Pre-mRNA-splicing factor 18 (PRP18), Saccharomyces cerevisiae

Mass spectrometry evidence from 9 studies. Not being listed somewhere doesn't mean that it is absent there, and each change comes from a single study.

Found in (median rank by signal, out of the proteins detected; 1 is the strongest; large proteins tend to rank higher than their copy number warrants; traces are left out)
- cultured cells: #2900 of 4200 (7 studies, 1100 to 3100)

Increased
- Saccharomyces cerevisiae BY4741 yeast cells | spe1 deletion vs wild type, both under 6 h nitrogen starvation | quantified only in spe1 deletion (n=4)

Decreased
- wild-type Saccharomyces cerevisiae cells grown in SCD medium | tunicamycin (4 h) vs untreated | 1.6x (n=4)